# cd82a – Tetraspanin in Danio rerio

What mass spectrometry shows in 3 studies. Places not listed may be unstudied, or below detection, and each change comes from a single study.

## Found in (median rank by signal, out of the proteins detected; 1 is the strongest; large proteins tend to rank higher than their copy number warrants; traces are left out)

* gastrointestinal tract [#400 of 1700 (1 study)]
* larval trunk [#750 of 5700 (1 study)]

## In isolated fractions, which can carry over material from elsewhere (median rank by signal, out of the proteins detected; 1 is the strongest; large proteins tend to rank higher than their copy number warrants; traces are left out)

* brain, myelin [#110 of 480 (1 study)]